== FTH1, Ferritin heavy chain, Homo sapiens [P02794] (entries 1 to 257 of 1289) ==

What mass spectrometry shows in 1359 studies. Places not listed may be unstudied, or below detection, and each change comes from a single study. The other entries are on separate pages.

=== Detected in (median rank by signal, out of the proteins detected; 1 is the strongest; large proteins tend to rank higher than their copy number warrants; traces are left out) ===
- limbal epithelial stem cells	#13 of 4100 (1 study)
- monocytes (Homo sapiens with Zika virus)	#18 of 2800 (1 study)
- pelvis bone marrow	#36 of 5500 (1 study)
- vertebra bone marrow	#38 of 5400 (1 study)
- pelvis	#39 of 5400 (1 study)
- articular chondrocytes	#64 of 7200 (1 study)
- vertebra	#67 of 5700 (1 study)
- substantia nigra	#58 of 3200 (4 studies, 37 to 79)
- microglia	#110 of 7200 (1 study)
- skin tumor	#110 of 6500 (1 study)
- hepatic stellate cells	#110 of 6400 (1 study)
- skull	#92 of 4200 (2 studies, 46 to 140)
- skull bone marrow	#93 of 4300 (1 study)
- bone marrow plasma cells	#89 of 3900 (1 study)
- cartilage chondrocytes	#110 of 3100 (1 study)
- cerebral cortex	#130 of 4600 (6 studies, 52 to 530)
- hippocampus	#130 of 4100 (4 studies, 78 to 170)
- lymph node	#91 of 2000 (1 study)
- CA1 region of hippocampus	#150 of 5300 (1 study)
- hepatocyte-like cells	#120 of 3300 (1 study)
- entorhinal cortex	#150 of 4800 (1 study)
- brain parenchyma	#52 of 570 (1 study)
- liver sinusoidal endothelial cells	#180 of 6800 (1 study)
- trigeminal ganglion	#110 of 2300 (1 study)
- feces	#57 of 610 (1 study)
- mature scar	#89 of 1400 (1 study)
- 3D bone model	#140 of 3300 (1 study)
- bone marrow reticulocytes	#100 of 1700 (1 study)
- macrophages	#160 of 3600 (2 studies, 110 to 200)
- perirhinal cortex	#190 of 4900 (1 study)
- inner limiting membrane	#70 of 670 (1 study)
- brain capillary	#54 of 390 (1 study)
- abdominal aorta	#67 of 600 (1 study)
- lung alveoli	#110 of 1700 (1 study)
- type 2 skeletal muscle fibers	#120 of 1900 (1 study)
- sonicate fluid	#130 of 1900 (2 studies, 85 to 170)
- nasal epithelium ALI culture (Homo sapiens with Severe acute respiratory syndrome coronavirus 2)	#190 of 4300 (1 study)
- iPSC-derived macrophages	#220 of 5300 (3 studies, 150 to 350)
- transplanted colon organoids	#200 of 4700 (1 study)
- brain	#180 of 3800 (5 studies, 34 to 1500)
- frontal cortex	#170 of 3300 (5 studies, 14 to 780)
- nasal epithelium ALI culture	#210 of 4300 (1 study)
- interventricular septum	#240 of 5400 (1 study)
- pheochromocytoma cells	#200 of 3600 (1 study)
- liver metastasis	#280 of 7000 (1 study)
- H4 neuroglioma cells	#200 of 3500 (1 study)
- cerebellar cortex	#140 of 1500 (1 study)
- myocardium	#190 of 2800 (1 study)
- astrocytes (Homo sapiens with Severe acute respiratory syndrome coronavirus 2)	#270 of 5600 (1 study)
- adipose tissue mast cells	#200 of 3000 (1 study)
- lung adenocarcinoma cells	#280 of 5600 (3 studies, 180 to 930)
- premotor cortex	#220 of 3700 (1 study)
- vertebral bone	#74 of 360 (1 study)
- craniopharyngioma	#240 of 3600 (1 study)
- HGEK-16 gingival keratinocytes (Homo sapiens with Aggregatibacter aphrophilus with Aggregatibacter actinomycetemcomitans)	#230 of 3300 (1 study)
- bone marrow mesenchymal stromal cells	#280 of 4800 (2 studies, 270 to 290)
- HGEK-16 gingival keratinocytes (Homo sapiens with Aggregatibacter actinomycetemcomitans)	#230 of 3300 (1 study)
- KGN cells	#260 of 4100 (3 studies, 210 to 270)
- thrombus	#200 of 2300 (1 study)
- colon goblet cells	#340 of 6800 (1 study)
- skin mast cells	#220 of 2900 (1 study)
- head and neck squamous cell carcinoma tumor	#400 of 9200 (1 study)
- prostate tumor orthograft (Homo sapiens with Mus musculus)	#230 of 3000 (1 study)
- valve interstitial cells	#370 of 7600 (1 study)
- white matter	#190 of 2000 (6 studies, 49 to 1300)
- dermis	#210 of 2500 (2 studies, 97 to 330)
- carotid atherosclerotic plaque	#240 of 3000 (2 studies, 74 to 400)
- right ventricle myocardium	#220 of 2600 (1 study)
- olfactory bulb	#240 of 3000 (2 studies, 140 to 340)
- prostate tumor xenograft	#170 of 1500 (1 study)
- mural thrombus	#180 of 1700 (1 study)
- Merkel cell carcinoma xenograft tumor (Homo sapiens with Mus musculus)	#470 of 11000 (1 study)
- brainstem	#290 of 4000 (1 study)
- temporal cortex	#320 of 4800 (2 studies, 180 to 460)
- pancreatic tumor stroma	#200 of 1900 (1 study)
- tumor pericytes	#350 of 5600 (1 study)
- cerebellum	#280 of 3500 (4 studies, 120 to 610)
- colon submucosa/wall	#260 of 3000 (1 study)
- visceral adipose tissue	#230 of 2300 (3 studies, 180 to 260)
- bronchoalveolar lavage fluid	#210 of 1800 (5 studies, 110 to 540)
- IMR-90 cells	#420 of 7500 (1 study)
- outer annulus fibrosus	#190 of 1500 (1 study)
- melanoma	#420 of 7300 (3 studies, 210 to 750)
- keratinocytes	#320 of 4100 (6 studies, 200 to 2000)
- brown adipocytes	#280 of 3100 (1 study)
- type 1 skeletal muscle fibers	#220 of 1900 (1 study)
- endometrial organoids	#170 of 1100 (1 study)
- blastocyst	#390 of 5800 (1 study)
- QH cells	#310 of 3500 (1 study)
- placenta	#210 of 1600 (3 studies, 160 to 860)
- HGEK-16 gingival keratinocytes (Homo sapiens with Aggregatibacter aphrophilus)	#300 of 3300 (1 study)
- renal proximal tubular epithelial cells	#460 of 7500 (1 study)
- dermal fibroblasts	#400 of 5700 (9 studies, middle half 190 to 820)
- lung tumor	#370 of 4700 (5 studies, 140 to 1100)
- coronary artery smooth muscle cells	#320 of 3600 (2 studies, 110 to 530)
- synovial membrane	#450 of 7000 (1 study)
- epithelium overlying fibroblastic foci	#270 of 2500 (1 study)
- left ventricle myocardium	#280 of 2700 (3 studies, 210 to 690)
- fibroblastic foci	#240 of 2000 (2 studies, 130 to 360)
- hepatic progenitor cells	#320 of 3400 (1 study)
- right atrial appendage	#350 of 3900 (1 study)
- inner annulus fibrosus	#180 of 970 (1 study)
- teratoma	#330 of 3400 (1 study)
- HGEK-16 gingival keratinocytes	#320 of 3100 (1 study)
- glioblastoma tumor	#320 of 3100 (1 study)
- vertebral bone marrow	#160 of 760 (1 study)
- NCI-H660 cells	#560 of 9500 (1 study)
- pericytes (Homo sapiens with Human immunodeficiency virus 1 with Severe acute respiratory syndrome coronavirus 2)	#470 of 6500 (1 study)
- left atrial appendage	#270 of 2200 (1 study)
- epiretinal membrane	#200 of 1200 (1 study)
- HFF-1 cells (Homo sapiens with Monkeypox virus)	#320 of 3000 (1 study)
- soleus muscle	#400 of 4700 (2 studies, 390 to 420)
- iPSC-derived astrocytes (Homo sapiens with JC polyomavirus)	#520 of 7600 (1 study)
- cartilage	#150 of 620 (1 study)
- glomeruli	#210 of 1200 (4 studies, 110 to 400)
- stem cell-derived islets	#410 of 4700 (1 study)
- testicular peritubular cells	#300 of 2600 (2 studies, 200 to 400)
- synovial fibroblasts	#390 of 4100 (2 studies, 130 to 650)
- cerebral arteries	#130 of 430 (1 study)
- monocyte-derived macrophages	#400 of 4300 (9 studies, middle half 280 to 840)
- motor cortex	#340 of 3000 (1 study)
- kidney cortex	#480 of 6200 (1 study)
- hepatocytes	#370 of 3500 (7 studies, 140 to 940)
- cholangiocytes	#540 of 7500 (1 study)
- meninges	#330 of 2800 (2 studies, 110 to 550)
- astrocytes (Homo sapiens with Human immunodeficiency virus 1 with Severe acute respiratory syndrome coronavirus 2)	#470 of 5600 (1 study)
- skeletal muscle fibers	#290 of 2200 (7 studies, 120 to 520)
- municipal wastewater influent (microbial community with Homo sapiens)	#600 of 9000 (1 study)
- gastric tumor stroma	#250 of 1500 (1 study)
- melanoma tumor	#340 of 2700 (1 study)
- iPSC-derived myoblasts	#490 of 5700 (1 study)
- heart left ventricle	#420 of 4000 (4 studies, 180 to 1500)
- LPS141 cells	#540 of 6600 (1 study)
- NP/inner annulus fibrosus	#210 of 990 (1 study)
- subcutaneous adipose tissue	#370 of 3100 (4 studies, 280 to 920)
- leukemic stem/progenitor cells	#590 of 7800 (1 study)
- renal proximal tubular epithelial cells (Homo sapiens with BK polyomavirus)	#580 of 7500 (1 study)
- bronchoalveolar lavage fluid (Homo sapiens with Severe acute respiratory syndrome coronavirus 2)	#180 of 720 (1 study)
- pericytes (Homo sapiens with Severe acute respiratory syndrome coronavirus 2)	#540 of 6500 (1 study)
- femoral artery	#410 of 3600 (1 study)
- pancreatic tumor	#490 of 5100 (4 studies, 140 to 2000)
- stool	#130 of 370 (1 study)
- mitral valve	#300 of 1900 (2 studies, 260 to 330)
- prostate	#350 of 2500 (3 studies, 210 to 1400)
- lymph node perfusate	#270 of 1500 (1 study)
- olfactory mucosa	#410 of 3300 (1 study)
- cytotrophoblast progenitor cells	#380 of 2900 (1 study)
- nucleus pulposus	#210 of 830 (1 study)
- SQ20B cells	#420 of 3200 (1 study)
- SNU-423 cells	#610 of 6600 (1 study)
- kidney tubular epithelial cells	#740 of 9200 (1 study)
- amnion	#350 of 2100 (1 study)
- sural nerve	#240 of 920 (1 study)
- colon organoids	#570 of 5400 (2 studies, 230 to 910)
- high-grade glioma	#460 of 3500 (2 studies, 180 to 740)
- mobilized peripheral blood CD34+ cells	#720 of 8300 (1 study)
- HFF-1 cells	#540 of 4700 (4 studies, 330 to 2300)
- A375R cells	#600 of 5600 (1 study)
- iPSC-derived microglia	#550 of 4800 (4 studies, 59 to 3500)
- pancreatic stroma	#360 of 2000 (1 study)
- thyroid gland	#500 of 4000 (3 studies, 330 to 710)
- HFF-1 cells (Homo sapiens with Human betaherpesvirus 5)	#570 of 5100 (1 study)
- UPMD2 cells	#460 of 3200 (1 study)
- bone marrow	#500 of 3800 (2 studies, 300 to 710)
- adrenal gland	#690 of 6900 (2 studies, 650 to 720)
- 2-cell embryo	#640 of 6100 (1 study)
- colon	#540 of 4300 (8 studies, middle half 400 to 940)
- neural retina	#240 of 810 (1 study)
- skin	#410 of 2400 (12 studies, middle half 300 to 540)
- temporal artery	#540 of 4200 (1 study)
- maternal-fetal contact region	#290 of 1200 (1 study)
- WI-38 cells	#420 of 2500 (1 study)
- choroid plexus organoids	#680 of 6300 (1 study)
- neurons	#660 of 5800 (1 study)
- glioblastoma	#510 of 3400 (8 studies, middle half 170 to 1300)
- medulloblastoma tumor	#800 of 8300 (1 study)
- seminal plasma	#250 of 780 (1 study)
- colorectal tumor	#630 of 5100 (4 studies, 300 to 1900)
- sputum	#380 of 1800 (2 studies, 120 to 630)
- proximal tubular epithelial cells	#720 of 6400 (1 study)
- LGG275 astrocytoma cells	#650 of 5300 (1 study)
- luminal progenitor cells	#690 of 5800 (1 study)
- dermal interstitial fluid	#320 of 1300 (1 study)
- pericytes	#730 of 6500 (1 study)
- tubulointerstitium	#320 of 1300 (1 study)
- ovarian tumor	#780 of 7300 (3 studies, 500 to 1200)
- PC-3 cells	#740 of 6600 (8 studies, middle half 580 to 1100)
- double-positive cells	#690 of 5800 (1 study)
- CD34+ bone marrow cells	#580 of 4100 (1 study)
- prefrontal cortex	#370 of 1600 (3 studies, 260 to 450)
- thyroid	#400 of 1900 (1 study)
- coronary artery	#280 of 880 (1 study)
- bone marrow stromal stem cells	#560 of 3700 (1 study)
- pancreatic ductal adenocarcinoma xenograft (Homo sapiens with Mus musculus)	#490 of 2800 (1 study)
- GAMG cells	#780 of 7000 (2 studies, 740 to 820)
- iPSC-derived midbrain dopaminergic neurons	#770 of 6800 (2 studies, 640 to 900)
- kidney tubules	#660 of 5000 (1 study)
- muscle-tendon tissue	#520 of 3000 (1 study)
- oral squamous cell carcinoma	#640 of 4600 (1 study)
- T-ALL cells	#820 of 7500 (1 study)
- 2102Ep cells	#540 of 3200 (1 study)
- exocrine pancreas parenchyma	#470 of 2500 (1 study)
- glomerulus	#390 of 1600 (6 studies, 210 to 740)
- monocytes	#520 of 2900 (4 studies, 10 to 1600)
- jejunal mucosa	#780 of 6400 (1 study)
- pancreatic β-like cell spheroids	#470 of 2400 (1 study)
- AC16 cells (Homo sapiens with Severe acute respiratory syndrome coronavirus 2)	#650 of 4400 (1 study)
- bone marrow stromal cells	#520 of 2800 (2 studies, 460 to 580)
- liver	#670 of 4700 (21 studies, middle half 390 to 1100)
- alveoli	#370 of 1400 (1 study)
- uterine fluid	#480 of 2400 (1 study)
- pancreatic tumor epithelium	#550 of 3200 (1 study)
- pancreatic islets	#680 of 4700 (3 studies, 250 to 700)
- feces (microbial community with Homo sapiens)	#400 of 1600 (2 studies, 95 to 700)
- skeletal muscle	#460 of 2100 (15 studies, middle half 250 to 580)
- bronchial epithelial cells (Homo sapiens with Severe acute respiratory syndrome-related coronavirus)	#740 of 5400 (1 study)
- kidney	#540 of 2900 (9 studies, middle half 350 to 660)
- retinal pigment epithelium	#850 of 7100 (1 study)
- ocular surface	#400 of 1600 (1 study)
- gingival epithelial cells	#340 of 1100 (1 study)
- SK-N-SH cells (Homo sapiens with Severe acute respiratory syndrome coronavirus 2)	#690 of 4600 (1 study)
- spleen	#580 of 3200 (1 study)
- UPMM3 cells	#590 of 3200 (1 study)
- follicular fluid	#320 of 980 (1 study)
- left ventricle	#740 of 5000 (5 studies, 220 to 3200)
- meningioma	#480 of 2100 (1 study)
- peripheral blood leukemia cells	#790 of 5600 (3 studies, 760 to 1300)
- occipital artery	#680 of 4200 (1 study)
- RC-K8 cells	#930 of 7800 (1 study)
- breast tumor	#590 of 3100 (8 studies, middle half 360 to 860)
- cortex-derived Silk-Ovarioids	#260 of 580 (1 study)
- induced neurons	#870 of 6700 (4 studies, 810 to 2800)
- AML blasts	#810 of 5800 (2 studies, 660 to 960)
- left atrium	#780 of 5300 (1 study)
- honeycomb cyst airway	#640 of 3500 (1 study)
- foreskin fibroblasts	#590 of 3000 (3 studies, 230 to 2800)
- SW480 cells	#900 of 6900 (7 studies, 190 to 3100)
- ileum	#650 of 3500 (1 study)
- cardiac organoids	#800 of 5200 (2 studies, 700 to 890)
- RCC4 cells	#880 of 6300 (1 study)
- CuFi-5 cells	#680 of 3700 (1 study)
- patient-derived glioblastoma cells	#710 of 4100 (1 study)
- A549-ACE2 cells (Homo sapiens with Severe acute respiratory syndrome-related coronavirus)	#840 of 5700 (1 study)
- bone marrow leukemic blasts	#520 of 2200 (1 study)
- Expi293F cells	#660 of 3400 (1 study)
- embryo	#390 of 1200 (1 study)
- right atrium	#820 of 5200 (2 studies, 610 to 1000)
- heart	#670 of 3500 (4 studies, 220 to 1100)
- breast lobules	#340 of 900 (1 study)
- nasal secretions	#430 of 1400 (1 study)
- skin fibroblasts	#740 of 4100 (9 studies, middle half 550 to 1100)
- KG-1a cells	#890 of 6000 (1 study)
- SUM159PT cells	#860 of 5500 (5 studies, 590 to 4400)
- low-grade serous ovarian carcinoma cell lines	#860 of 5500 (1 study)
- Tig120 fibroblasts	#680 of 3500 (1 study)
- medulla-derived Silk-Ovarioids	#280 of 580 (1 study)
- peripheral blood AML blasts	#860 of 5500 (1 study)